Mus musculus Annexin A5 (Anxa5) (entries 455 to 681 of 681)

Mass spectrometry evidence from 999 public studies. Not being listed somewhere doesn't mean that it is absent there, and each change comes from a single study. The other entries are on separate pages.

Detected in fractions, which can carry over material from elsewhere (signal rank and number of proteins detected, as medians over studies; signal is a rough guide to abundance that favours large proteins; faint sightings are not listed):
hippocampus, soluble fraction | #190 of 1500 (1 study)
hippocampus, plaque penumbra 2 | #110 of 440 (1 study)
embryonic fibroblasts, chromatin gradient fraction 2 | #230 of 1900 (1 study)
iKras PDAC cells, RNA-bound proteins (OOPS interface) | #240 of 2200 (1 study)
testis, 80S ribosomes | #200 of 1400 (1 study)
heart left ventricle, soluble fraction | #330 of 3800 (1 study)
cytotoxic T cells, extracellular vesicles | #180 of 1100 (2 studies, 120 to 240)
cortical neurons, membranes | #240 of 1900 (1 study)
B16-F1R2 cells, extracellular vesicles | #220 of 1500 (1 study)
Neuro-2a cells, soluble fraction | #210 of 1300 (1 study)
dermal fibroblasts, culture medium | #210 of 1200 (2 studies, 130 to 290)
retina, membranes | #410 of 4200 (1 study)
embryonic fibroblasts, chromatin gradient fraction 3 | #210 of 990 (1 study)
retina outer nuclear layer, outer nuclear layer | #370 of 3200 (1 study)
brown adipose tissue, mitochondria | #230 of 1100 (4 studies, 170 to 270)
small intestine, extracellular vesicles | #200 of 900 (1 study)
embryonic fibroblasts, culture medium | #330 of 2300 (2 studies, 130 to 530)
Renca cells, extracellular vesicles | #210 of 840 (1 study)
brain, myelin | #270 of 1300 (2 studies, 64 to 470)
hepatic stellate cells, membranes | #470 of 3900 (1 study)
B16-F1 cells, extracellular vesicles | #290 of 1500 (1 study)
brain, membranes | #470 of 3700 (4 studies, 140 to 800)
kidney, nuclear extract | #660 of 7200 (1 study)
urinary bladder, integral membranes | #340 of 1800 (1 study)
K7M2 cells, extracellular vesicles | #210 of 700 (1 study)
heart, membranes | #480 of 3800 (2 studies, 370 to 590)
triceps brachii muscle, soluble fraction | #210 of 720 (1 study)
small intestinal epithelial cells, membranes | #630 of 6400 (1 study)
pancreas, extracellular matrix-enriched fraction | #280 of 1200 (1 study)
cerebellum, synaptic membranes | #460 of 3000 (1 study)
cerebral cortex, synaptosomes | #680 of 6400 (2 studies, 660 to 690)
cerebral cortex, synaptoneurosomes | #780 of 8600 (1 study)
brain, synaptosomes | #380 of 1800 (1 study)
hippocampus, synaptosomes | #560 of 3900 (6 studies, 290 to 700)
heart, mitochondria | #370 of 1600 (4 studies, 290 to 550)
reprogrammed hepatocytes, culture medium | #380 of 1700 (1 study)
prefrontal cortex, synaptic membranes | #530 of 3100 (1 study)
inferior colliculus, synaptosome-enriched P2 fraction | #660 of 4700 (1 study)
retina photoreceptor segments, photoreceptor segments | #570 of 3000 (1 study)
brain, mitochondria | #560 of 2700 (2 studies, 490 to 620)
hippocampus, synaptic membranes | #580 of 2900 (1 study)
cancer-associated fibroblasts, culture medium | #640 of 3400 (1 study)
brown adipocytes, mitochondria | #640 of 3200 (1 study)
liver, nucleus | #600 of 2800 (1 study)
liver, mitochondria | #610 of 2700 (1 study)
striatum, synaptic membranes | #640 of 2700 (2 studies, 630 to 650)
striatum synaptosomes, synaptosomes | #650 of 2500 (1 study)
brain endothelial cells, culture medium | #590 of 2000 (1 study)
synaptosomes | #740 of 3000 (1 study)
frontal cortex, synaptosomes | #750 of 2800 (1 study)
liver, nuclear extract | #1300 of 6500 (1 study)
C2C12 cells, nucleus | #1300 of 5800 (1 study)
cortical neuron neurites, neurites | #1300 of 4500 (1 study)

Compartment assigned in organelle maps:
cytosol | E14TG2a cells, RAW264.7 cells
plasma membrane | cortical neurons, primary neurons

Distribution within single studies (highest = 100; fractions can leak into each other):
lung 100, spleen 68, liver 54, heart 51, down to telencephalon 37
kidney 100, liver 77, brain 51
lung 100, thymus 15, spleen 12, kidney 6
4-cell embryo 100, late 2-cell embryo 94, morula 88, late 1-cell embryo 75, down to blastocyst 29
tendon 100, muscle-tendon junction 36, skeletal muscle 23
cultured microglia 100, BV-2 cells 18, microglia 14
lung 100, subcutaneous white adipose tissue 89, gonadal adipose tissue 88, heart 53, down to small intestine 3
sciatic nerve 100, dorsal root ganglion 64, paw skin 51, dorsal spinal cord 34
fractions of neural stem cells: cytosol 100, whole 59, nucleus 17
fractions of 4T1 cells: 2800 g pellet 100, large extracellular vesicles 98, small extracellular vesicles 51, motile vesicles 45, down to blebbisomes 20

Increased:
MYCi361 vs untreated, both activated — primary B cells from mouse lymph nodes — 1.7x (n=3)
quizartinib (24 h) vs untreated — mouse Ba/F3 cells expressing FLT3-ITD with the insertion in the juxtamembrane domain — 1.5x (n=4)
midostaurin (100 nM, 24 h) vs untreated — subcellular fractions of mouse Ba/F3 cells expressing FLT3-ITD in the juxtamembrane domain — 1.6x (n=3)
mTOR inhibitor (5 days) vs normal E4.5 — single pre-implantation mouse embryos — 2.3x (n=4)
L-carnitine vs none, both under mTOR inhibitor for 5 days — single pre-implantation mouse embryos — 1.8x (n=4)
Compound 27 Elovl1 inhibitor (5 days) vs vehicle — cytoplasmic fraction of bone marrow cells from INR leukemic mice co-cultured with bone marrow endothelial cells — 2.5x (n=3)
Compound 27 Elovl1 inhibitor (7 days) vs vehicle — membrane fraction of bone marrow cells from INR leukemic mice co-cultured with bone marrow endothelial cells — 2.1x (n=3)
amyloid plaques of APPPS1-21 mice vs regions of non-transgenic littermates — laser-microdissected brain tissue regions of mice — 2.7x (n=6)
4 weeks vs 1 week of age — brain of C57BL/6J mice — 2.6x (n=9)
JQ1 vs no inhibitor, both with poly I:C — extracellular vesicles from bronchoalveolar lavage fluid of C57BL/6J mice — 3.7x (n=6)
high-fat diet vs normal chow diet — interscapular brown adipose tissue of mice — 1.3x (n=4)
sorafenib vs DMSO — C2C12 mouse myotubes — 1.8x (n=3)
neonatal vs normal-hearing adult — cochleae of male BALB/c mice vs cochleae of adult male BALB/c mice — 4x (n=3)
lysolecithin lesion at 7 dpi vs no injection — corpus callosum of mice — 1.6x (n=4)
lysolecithin lesion at 14 dpi vs no injection — corpus callosum of mice — 1.9x (n=5)
serum/LIF steady state vs 2iL ground state — mouse E14Tg2a embryonic stem cells — 3.1x (n=3)
CHIR99021 only (PD0325901 withdrawn) for 1 day vs 2iL — mouse E14Tg2a embryonic stem cells — 1.9x (n=3)
CHIR99021 only (PD0325901 withdrawn) for 3 days vs 2iL — mouse E14Tg2a embryonic stem cells — 2.8x (n=3)
PD0325901 only (CHIR99021 withdrawn) for 3 days vs 2iL — mouse E14Tg2a embryonic stem cells — 1.8x (n=3)
50 nM rapamycin (40 h) vs DMSO in control cells — mouse EPP2 pancreatic cancer cells with doxycycline-induced Cas9 — 1.8x (n=5)
50 nM rapamycin (40 h) vs DMSO in Ctu1 knockout cells — mouse EPP2 pancreatic cancer cells with doxycycline-induced Cas9 — 1.7x (n=5)
50 nM rapamycin (40 h) vs DMSO in Elp3 knockout cells — mouse EPP2 pancreatic cancer cells with doxycycline-induced Cas9 — 1.6x (n=5)
COX10 knockout vs wild type — gastrocnemius muscle of adult male mice — 1.6x (n=3)
heterozygous Chchd10 mutant knock-in vs wild type — heart tissue of mice — 1.6x (n=4)
AAV wild-type Rbm20 vs PBS, in wild-type mice — hearts of mice — 1.5x (n=4)
Rbm20 P635L knock-in vs wild type — NP-40 soluble fraction of left ventricles of 14-17 week old mice — 1.3x (n=6)
Tg-SwDI vs wild type, both placebo treated — hippocampus of female mice — 1.4x (n=4)
day 4 neutrophils vs day 0 progenitors, control cells — neutrophils differentiated from mouse Hoxb8 cells for 4 days vs mouse Hoxb8 cell-derived progenitors, before differentiation — 4.9x (n=3)
4-OHT-induced Cdk8 deletion (Cdk8/19 knockout) vs ethanol vehicle — small intestinal organoids from VillinCreER T2 Cdk8 flox/flox Cdk19 knockout mice — 1.5x (n=3)
Mycobacterium tuberculosis infection (MOI 5, 24 h) vs uninfected — J774.2 mouse macrophage cells — 1.6x (n=3)
Coxiella burnetii infection vs uninfected — extracellular vesicles from J774 mouse macrophage cultures — 2x
unilateral ureteral obstruction vs sham operation — kidney of adult mice — 3.4x (n=5)
liver-specific Uox knockout vs control — kidney of mice with hepatocyte-specific Uox deletion and control mice — 1.6x (n=6)
K6W-Ub transgenic vs wild type, at postnatal day 1 — whole lenses of postnatal day 1 C57BL/6J mice — 1.6x (n=3)
DEN-induced tumor vs nontumor tissue of DEN-treated mice — mitochondria isolated from liver of adult C3H/HeJ mice — 1.9x (n=9)
hepatocyte-specific HyD-LIR-Venus expression (Alb-Cre) vs HyD-LIR flox/flox control without Cre — livers of 5-week-old HyD-LIR flox/flox mice — 4.4x
Apc/Smad4 intestinal cancer cachexia vs wild-type littermates, males — liver of C57BL/6N-background mice — 1.3x (n=2)
CCl4 vs olive oil control — liver of male C57BL/6 mice — 1.4x (n=3)
NRF1 knockout vs control — liver of adult C57BL/6 mice — 2x (n=12)
hepatocyte Tsc1 knockout vs wild type — livers of adult female mice after 24 h fasting — 1.9x (n=4)
hepatocyte Tsc1 knockout with RagA GTP vs wild type — livers of adult female mice after 24 h fasting — 2.6x (n=4)
advanced NASH (fibrotic) vs normal — liver of mice — 3.2x (n=8)
high-fat diet vs regular chow diet, 6 months — liver of Ldlr-deficient mice — 2.2x (n=6)
hepatocyte-specific Atg7 knockout vs control — cytoplasmic fraction of livers from 3-month-old C57BL/6 mice — 7.3x
hepatocyte Atg7 knockout with p62 S351A vs control — cytoplasmic fraction of livers from 3-month-old C57BL/6 mice — 6.8x
hepatocyte Atg7 knockout with p62 T352A vs control — cytoplasmic fraction of livers from 3-month-old C57BL/6 mice — 2.7x
with gut microbiota vs germ-free, both fed high oleic safflower oil diet — liver of mice — 1.7x (n=5)
fast food-mimicking diet vs low-fat diet, both at 22 °C for 24 weeks — liver of adult male mice — 2.6x (n=6)
high-fat diet vs normal chow diet — liver of mice — 1.9x (n=8)
450 mOsm/l medium vs 350 mOsm/l control, both at 37 °C — quiescent primary lung fibroblasts from mice, grown to confluence in culture — 1.4x (n=2)
Neisseria OMVs (50 µg/mL, 24 h) vs PBS — mouse macrophages in culture — 1.8x (n=3)
IgE and IL-33 vs untreated — cultured primary mouse mast cells — 1.5x (n=4)
APP NL-G-F knock-in vs wild type, 6 months old — CD11b-positive microglia isolated from cerebrum of mice — 2x (n=3)
APP NL-G-F knock-in vs wild type, 12 months old — CD11b-positive microglia isolated from cerebrum of mice — 3x (n=3)
4F mini-oocytes (day 21) vs in vivo fully grown oocytes — oocyte-like cells (mini-oocytes) induced in culture from mouse embryonic stem cells vs fully grown oocytes collected from ovaries of mice — 2.6x (n=3)
8F mini-oocytes (day 21) vs in vivo fully grown oocytes — oocyte-like cells (mini-oocytes) induced in culture from mouse embryonic stem cells vs fully grown oocytes collected from ovaries of mice — 11x (n=3)
24 h 2D culture of primary hepatocytes vs whole liver — primary hepatocytes isolated from liver of adult male C57BL/6NTac mice and 2D-cultured vs liver of adult male C57BL/6NTac mice — 2.5x (n=8)
IFN-γ activation vs resting — phagosomes isolated from RAW264.7 mouse macrophages — 1.9x (n=3)
Maea conditional knockout (Vav1-Cre) vs wild type — sorted blood reticulocytes of mice — 1.5x (n=2)
AdipoR1 knockout vs wild type — neural retina of mice — 2.1x (n=6)
Rho P23H/WT retinitis pigmentosa model vs wild type — retinas of adult C57BL/6J mice — 1.5x (n=8)
rd10 retinal degeneration vs wild type — retinas of young adult C57BL/6J mice raised in the dark until P28 then in cyclic light — 2.1x (n=6)
Pkp2 conditional knockout vs control — right ventricle of mice — 1.9x (n=5)
round spermatids vs late diplotene spermatocytes — sorted male germ cells from mouse testis — 3.7x (n=3)
old vs young — back skin of mice — 1.4x (n=4)
4 weeks vs 1 week of age — spleen of C57BL/6J mice — 2x (n=10)
glutamatergic neuron-specific Fbxo7 knockout vs wild type — synaptic membrane fraction from striatum of mice — 1.6x (n=3)
embryonic day 13.5 vs embryonic day 12.5 — laser-capture microdissected tail tendon bundles of C57BL/6 mouse embryos — 3.9x (n=3)
embryonic day 14.5 vs embryonic day 12.5 — laser-capture microdissected tail tendon bundles of C57BL/6 mouse embryos — 7x (n=3)
human aromatase overexpression (AROM+) vs wild type — testis of 11-month-old male mice — 4x (n=3)

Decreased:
LPS + IL-4 stimulation vs naive — primary B cells from mouse lymph nodes, activated in culture — 2.4x (n=3)
activated vs naive — primary B cells from mouse lymph nodes — 2.2x (n=3)
LPS and IL-4 (24 h) vs naive — CD19+ B cells sorted from lymph nodes of adult C57BL/6 mice — 2.3x (n=3)
TLR9 ligand added vs none, in Rock1 knockout B cells stimulated with anti-IgM and anti-CD40 — splenic CD23+ B cells from mice, purified and stimulated in vitro — 1.3x (n=4)
anti-CD40 + IL-4 (40 h) vs naive — B cells purified from lymph nodes of adult C57BL/6 mice — 4.5x (n=3)
anti-IgM (40 h) vs naive — B cells purified from lymph nodes of adult C57BL/6 mice — 2.6x (n=3)
anti-IgM + anti-CD40 (40 h) vs naive — B cells purified from lymph nodes of adult C57BL/6 mice — 3.4x (n=3)
anti-IgM + anti-CD40 + IL-4 (40 h) vs naive — B cells purified from lymph nodes of adult C57BL/6 mice — 3.4x (n=3)
anti-IgM + IL-4 (40 h) vs naive — B cells purified from lymph nodes of adult C57BL/6 mice — 3.8x (n=3)
5 days after Trypanosoma brucei brucei infection vs before infection, in haptoglobin-knockout mice — blood plasma of haptoglobin-knockout mice — 5x (n=4)
chronic inflammation vs control, in CD11b-low precursors — Ly6C-high CD11b-low monocytes (homeostatic osteoclast precursors) sorted from bone marrow of mice — 1.6x (n=4)
Candida albicans infection (5 days) vs PBS injection — flow-sorted bone marrow neutrophils of adult mice — 2.1x (n=3)
LPS (48 h) vs unchallenged, wild type mice — bronchoalveolar lavage fluid of mice — 3.4x
LPS (48 h) vs unchallenged, mannose receptor knockout mice — bronchoalveolar lavage fluid of mice — 6.5x
CD3/CD28 activation for 24 h vs non-stimulated, empty vector — primary CD4+ T cells from mice transduced with an empty vector — 1.8x (n=4)
CD3/CD28 activation for 48 h vs non-stimulated, empty vector — primary CD4+ T cells from mice transduced with an empty vector — 2.7x (n=4)
CD3/CD28 stimulation for 48 h vs not stimulated, Foxk1 knockout — CD8+ T cells from wild-type mice — 3.5x (n=4)
DSS colitis day 80 vs healthy — decellularized extracellular matrix of colon from mice — 4.7x (n=5)
wild-type C. rodentium-attached cells (6 dpi) vs uninfected — EpCAM+ colonic epithelial cells sorted from distal colon of C57BL/6 mice — 1.6x (n=3)
CRM12 C. rodentium-attached cells (6 dpi) vs uninfected — EpCAM+ colonic epithelial cells sorted from distal colon of C57BL/6 mice — 1.6x (n=3)
CYLD-deficient vs wild-type, day 3 of reprogramming — mouse embryonic fibroblasts and early iPSC colonies during reprogramming with Yamanaka factors — 1.9x (n=3)
CYLD-deficient vs wild-type, day 4 of reprogramming — mouse embryonic fibroblasts and early iPSC colonies during reprogramming with Yamanaka factors — 2.4x (n=3)
48 h of epiblast-like cell induction vs untreated — mouse embryonic stem cells (E14TG2a) differentiated towards epiblast-like cells — 3.1x (n=4)
72 h of epiblast-like cell induction vs untreated — mouse embryonic stem cells (E14TG2a) differentiated towards epiblast-like cells — 3.1x (n=4)
epiblast-like stem cells (72 h) vs 2iL ground state — mouse E14Tg2a embryonic stem cells — 2.3x (n=3)
2iL to serum/LIF for 3 days vs 2iL — mouse E14Tg2a embryonic stem cells — 3.3x (n=3)
2i + LIF medium vs serum + LIF medium — 46C mouse embryonic stem cells — 1.9x (n=2)
epiblast-like cells (48 h differentiation) vs naive embryonic stem cells, both wild type — epiblast-like cells differentiated for 48 h from mouse J1 embryonic stem cells vs naive mouse J1 embryonic stem cells cultured in 2i/LIF — 2.6x (n=3)
Becn1 knockout vs wild type, E14.5 — sorted Lin-Sca1+c-Kit+ hematopoietic stem and progenitor cells from E14.5 fetal liver of mice — 2.7x (n=4)
Becn1 knockout vs wild type, E16.5 — sorted Lin-Sca1+c-Kit+ hematopoietic stem and progenitor cells from E16.5 fetal liver of mice — 4.7x (n=3)
48 h vs 0 h — mouse embryonic stem cell-derived gastruloids — 1.5x (n=3)
72 h vs 0 h — mouse embryonic stem cell-derived gastruloids — 3.6x (n=3)
96 h vs 0 h — mouse embryonic stem cell-derived gastruloids — 2.6x (n=3)
wild-type Citrobacter rodentium infection vs uninfected — intestinal epithelial cells isolated from the colon of mice — 2.4x (n=2)
differentiated enterocyte-like state (Wnt inhibition with IWP-2) vs crypt-like state (Wnt stimulation with CHIR99021) — mini-gut organoids grown from mouse Lgr5+ intestinal stem cells in Matrigel — 2x (n=3)
differentiated (Wnt inhibition, IWP-2) vs crypt-like (Wnt stimulation, CHIR99021) — mini-gut organoids grown in Matrigel from mouse Lgr5+ intestinal stem cells — 2x (n=3)
Slc6a6 (TauT) knockout vs wild type — Lin-negative leukemia stem cells sorted from spleens of leukemic mice — 1.6x (n=5)
p62 T352A knock-in vs p62 wild type, both with hepatocyte Atg7 knockout — cytoplasmic fraction of livers from 3-month-old C57BL/6 mice — 2.7x
32 °C vs 37 °C, both in 350 mOsm/l medium — quiescent primary lung fibroblasts from mice, grown to confluence in culture — 1.4x (n=2)
alectinib vs DMSO — mouse lung tumor-derived cells expressing Eml4-Alk variant 1 — 1.8x (n=4)
Ba-EVs (periodontitis model) vs control EVs — extracellular vesicles from mouse macrophage cultures — 2.5x (n=3)
Cmtr1 conditional knockout vs control — FACS-sorted naive CD4 T cells from mouse lymph nodes — 1.5x (n=3)
24 h activation with anti-CD3/CD28 vs resting, young mice — naive CD4+ T cells purified from spleens of mice — 2.5x (n=3)
E15.5 vs E14 — neocortex lysate of CD-1 mice — 1.6x (n=3)
dietary restriction vs ad libitum feeding — small intestinal crypts of young mice — 1.5x (n=4)
zygotene vs leptotene spermatocytes — sorted male germ cells from mouse testis — 1.8x (n=3)
activated (CD11a-positive) vs control (CD11a-negative) CD4+ T cells, in wild-type mice — flow-sorted splenic CD4+ T cells from Plasmodium chabaudi-infected mice at day 6 of infection — 2.1x (n=3)
activated (CD11a-positive) vs control (CD11a-negative) CD4+ T cells, in P2rx7 knockout mice — flow-sorted splenic CD4+ T cells from Plasmodium chabaudi-infected mice at day 6 of infection — 1.7x (n=3)

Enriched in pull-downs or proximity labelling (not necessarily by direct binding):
AP-2α pull-down vs control IgG — anti-AP-2α pull-downs from embryonic mouse telencephalon (cortex) lysates vs anti-IgG pull-downs from embryonic mouse telencephalon (cortex) lysates — quantified only in AP-2α pull-down (n=5)
HDAC1-FLAG pull-down vs control pull-down — anti-FLAG pull-downs from mouse embryonic fibroblasts — 4.6x (n=4)
EGFP-Fis1 pull-down vs EGFP-OMP25 pull-down — anti-GFP pull-downs from mouse fibroblasts expressing EGFP-tagged bait — 5.2x (n=3)
BIN1 isoform 1-TurboID vs cytosolic TurboID proximity labeling — streptavidin pull-downs of TurboID-biotinylated proteins from mouse N2a neuroblastoma cells stably expressing TurboID, labelled with 50 µM biotin for 30 min — 2.2x (n=3)

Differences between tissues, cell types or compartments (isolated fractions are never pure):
big EVs vs small EVs — Mus musculus 4T1 cells — 3.4x lower (n=3)
MoVes vs large EVs — extracellular vesicles from mouse 4T1 breast cancer cells — 2.5x lower (n=3)
pericentric heterochromatin vs whole nuclei, brain — Mus musculus brain — quantified only in brain nuclei (n=3)
brain capillary fraction vs whole brain lysate — Mus musculus — 13x higher (n=4)
isolated brain endothelial cells vs full brain tissue — Mus musculus — 3.3x higher (n=4)
secretory progenitors and deep crypt secretory cells vs stem cells — Mus musculus — 2.4x higher (n=3)
GFP-positive interneurons vs GFP-negative cells, both from sham mice — Mus musculus — 6.4x lower (n=6)
GFP-positive interneurons vs GFP-negative cells, both sham — Mus musculus — 4.8x lower (n=6)
dorsal spinal cord vs dorsal root ganglia — Mus musculus — 1.9x lower (n=6)
nuclear extract vs cytosolic fraction — fractions of E14 mouse embryonic stem cells — 16x lower (n=2)
cranial vs spinal motor neurons, both untreated at 0 h — Mus musculus — 2.3x higher (n=2)
GFP-positive vs reporter-negative cells — FACS-sorted cells from mouse embryonic stem cell-derived gastruloids — 1.6x higher (n=3)
RFP-positive vs reporter-negative cells — FACS-sorted cells from mouse embryonic stem cell-derived gastruloids — 3.4x higher (n=3)
kidney vs brain — Mus musculus — 1.9x higher (n=2)
kidney vs brain — Mus musculus — 1.3x higher (n=2)
kidney vs liver, ZT4 — Mus musculus nuclear extract — 2.4x higher (n=3)
kidney vs liver, ZT7 — Mus musculus nuclear extract — 3.5x higher (n=3)
Lgr5-high cells vs Lgr5-low cells — Mus musculus — 1.6x lower (n=12)
liver vs brain — Mus musculus — 1.5x higher (n=2)
pericentric heterochromatin vs whole nuclei, liver — Mus musculus liver — quantified only in liver nuclei (n=3)
lung vs kidney — Mus musculus — 14x higher (n=3)
lung vs liver, ZT7 — Mus musculus nuclear extract — 45x higher (n=3)
lung vs liver, ZT10 — Mus musculus nuclear extract — 8.8x higher (n=3)
nucleus vs whole cell input — mouse neural stem cells — 3.5x lower (n=4)
nucleus vs cytosol — mouse neural stem cells — 5.9x lower (n=4)
sorted mast cells vs total peritoneal exudate cells — Mus musculus — 2.6x higher (n=6)
preCFU-E vs preMegE, both wild type — Mus musculus — 2.3x lower (n=3)
epithelial cell-enriched fraction vs whole jejunum tissue — Mus musculus — 2.7x lower (n=9)
TIS vs parental cell lysate — Mus musculus T-cell blasts — 2.4x higher (n=3)
exosomes vs parental cell lysate — Mus musculus T-cell blasts — 9.6x higher (n=3)
TIS vs parental cell lysate — Mus musculus T-cell blasts — 3.7x higher (n=3)
exosomes vs parental cell lysate — Mus musculus T-cell blasts — 8x higher (n=3)
CD8+ vs CD4+ T-cell blast lysate — Mus musculus T-cell blasts — 1.8x lower (n=3)
tendon vs central muscle — soleus muscle of mice, dissected into parts — 4.3x higher (n=4)
tendon vs muscle-tendon junction — soleus muscle of mice, dissected into parts — 2.8x higher (n=4)

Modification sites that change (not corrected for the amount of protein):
T116 phosphorylation (P48036): HBSS starvation (1 h) vs fed DMEM, in ULK1-re-expressing cells — ULK1/ULK2 double knockout mouse embryonic fibroblasts — 1.9x lower (n=5)
T31 phosphorylation (P48036): 32 °C vs 37 °C, both in 350 mOsm/l medium — quiescent primary lung fibroblasts from mice, grown to confluence in culture — 1.7x lower (n=2)
T41 phosphorylation (P48036): insulin (100 nM, 10 min) vs no insulin, in MPQ-treated cells — mouse 3T3-L1 adipocytes differentiated in culture — quantified only in MPQ insulin (n=4)
Y295 phosphotyrosine (P48036): Fgfr2 lacking exon 18 vs full-length Fgfr2 — mouse NMuMG mammary epithelial cells stably expressing the indicated construct — 1.8x higher (n=3)
Y92 phosphotyrosine (P48036): Fgfr2 lacking exon 18 vs full-length Fgfr2 — mouse NMuMG mammary epithelial cells stably expressing the indicated construct — 1.7x lower (n=3)